# PSPTO_3878 (ABC transporter, periplasmic substrate-binding protein), Pseudomonas syringae

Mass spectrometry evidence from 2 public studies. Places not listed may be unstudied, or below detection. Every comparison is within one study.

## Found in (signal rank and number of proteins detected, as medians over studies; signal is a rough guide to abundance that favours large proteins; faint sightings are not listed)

• leaf (Arabidopsis thaliana with Pseudomonas syringae); no. 2300 of 5400 (1 study)

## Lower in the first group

• evolved strains after long-term serial passaging vs ancestral strain [Pseudomonas syringae pv. tomato DC3000 cells grown in KB medium]: 2.4x (n=3)
• fleQ deletion vs wild type [Pseudomonas syringae pv. tomato DC3000 cells grown in KB medium]: 1.8x (n=4)